Large ribosomal subunit protein uL6B (RPL9B), Saccharomyces cerevisiae [P51401]

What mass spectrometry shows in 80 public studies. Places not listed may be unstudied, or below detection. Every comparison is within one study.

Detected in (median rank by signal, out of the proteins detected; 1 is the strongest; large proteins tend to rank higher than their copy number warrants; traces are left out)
cultured cells  no. 560 of 3200 (68 studies, middle half 180 to 1100)
yeast bread (Triticum aestivum with Saccharomyces cerevisiae)  no. 450 of 1400 (1 study)
meiotic cells  no. 1700 of 2600 (1 study)

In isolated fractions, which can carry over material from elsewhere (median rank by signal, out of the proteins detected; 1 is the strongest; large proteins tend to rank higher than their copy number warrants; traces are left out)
cultured cells, 78,000 g pellet  no. 180 of 2800 (1 study)
cultured cells, mitochondria  no. 250 of 3300 (2 studies, 240 to 260)
cultured cells, 24,000 g pellet  no. 280 of 3400 (1 study)
cultured cells, heavy polysome fraction F5  no. 120 of 680 (1 study)
cultured cells, polysome fraction F4  no. 140 of 810 (1 study)
cultured cells, monosome fraction F1  no. 160 of 1000 (1 study)
cultured cells, polysome fraction F3  no. 150 of 840 (1 study)
cultured cells, polysome fraction F2 (disomes)  no. 160 of 920 (1 study)
cultured cells, chromatin  no. 390 of 4600 (1 study)
cultured cells, ribosomes  no. 300 of 1900 (1 study)
cultured cells, 12,000 g pellet  no. 440 of 3600 (1 study)
cultured cells, cytosol  no. 410 of 2600 (1 study)
cultured cells, 1,000 g pellet  no. 650 of 3900 (1 study)
cultured cells, 6,000 g pellet  no. 700 of 4000 (1 study)
cultured cells, insoluble fraction  no. 670 of 3300 (1 study)
cultured cells, 3,000 g pellet  no. 930 of 3900 (1 study)
cultured cells, soluble fraction  no. 800 of 2700 (1 study)

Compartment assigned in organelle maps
ribosome  yeast cells

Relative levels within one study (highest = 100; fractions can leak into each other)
fractions of cultured cells: crude membranes 100, whole 42, carbonate-washed membranes 23, ER membranes, Rtn1 immunoisolation 16
fractions of cultured cells: 100 kDa filter retentate 100
fractions of cultured cells: 78,000 g pellet 100, 24,000 g pellet 42, cytosol 30, 12,000 g pellet 29, down to 3,000 g pellet 18

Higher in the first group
Saccharomyces cerevisiae chemostat cultures at dilution rate 0.2 per hour; nitrogen limitation (C/N 30) vs carbon limitation: 2.9× (n=2)
Saccharomyces cerevisiae chemostat cultures at dilution rate 0.2 per hour; nitrogen limitation (C/N 50) vs carbon limitation: 4.9× (n=2)
Saccharomyces cerevisiae chemostat cultures at dilution rate 0.2 per hour; nitrogen limitation (C/N 115) vs carbon limitation: 6.7× (n=2)
Saccharomyces cerevisiae anchor-away strain cells; 42 °C for 30 min vs 25 °C, control strain: 1.8× (n=3)
sucrose gradient fractions of formaldehyde-crosslinked cytoplasmic extracts from Saccharomyces cerevisiae BY4741 cells; 0.45 mM H2O2 (15 min) vs untreated, monosome fraction: 4.6× (n=4)
sucrose gradient fractions of formaldehyde-crosslinked cytoplasmic extracts from Saccharomyces cerevisiae BY4741 cells; 10 mM 3-AT (15 min) vs untreated, monosome fraction: 5.6× (n=4)

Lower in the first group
wild-type Saccharomyces cerevisiae cells grown in SCD medium; tunicamycin (4 h) vs untreated: 1.7× (n=4)
diploid SK1 budding yeast cells; 10 h vs 0 h in sporulation medium: 1.5× (n=3)
Saccharomyces cerevisiae BY4741 yeast cells; spe1 deletion vs wild type, both under 6 h nitrogen starvation: 5.7× (n=4)
W303 Saccharomyces cerevisiae cells synchronized in G1 with alpha factor and released; nocodazole mitotic arrest (90 min) vs early S-phase (30 min) after release from G1: 1.3× (n=3)
whole-cell homogenate of Saccharomyces cerevisiae (strain SSY122) cells grown in SCD medium; 8 mM DTT (2 h) vs untreated: 2.3× (n=3)

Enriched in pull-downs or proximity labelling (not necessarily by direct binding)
Saccharomyces cerevisiae eIF2A-TAP strain with catalytic-dead Xrn1 (D206A), grown in YPGlu medium; eIF2A-TAP pull-down vs total lysate input: 2.1× (n=6)
anti-Myc pull-downs from Saccharomyces cerevisiae cells; Myc-tagged wild-type Stm1 pull-down vs control pull-down: quantified only in Stm1 WT (n=3)
anti-Myc pull-downs from Saccharomyces cerevisiae cells; Myc-tagged N-terminal deletion Stm1 pull-down vs control pull-down: quantified only in Stm1 deltaN (n=3)
anti-c-Myc pull-downs from Saccharomyces cerevisiae cells treated with cycloheximide; Stm1 pull-down vs GFP control pull-down: quantified only in Stm1 full-length (n=3)
anti-c-Myc pull-downs from Saccharomyces cerevisiae cells treated with cycloheximide; Stm1 deltaIDR pull-down vs GFP control pull-down: quantified only in Stm1 deltaIDR (n=3)

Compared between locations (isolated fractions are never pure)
high-speed sedimentation fractions of cross-linked lysate of Saccharomyces cerevisiae cells expressing Myc-tagged Tpk3; pellet vs supernatant fraction, unstressed: 2.4× higher (n=3)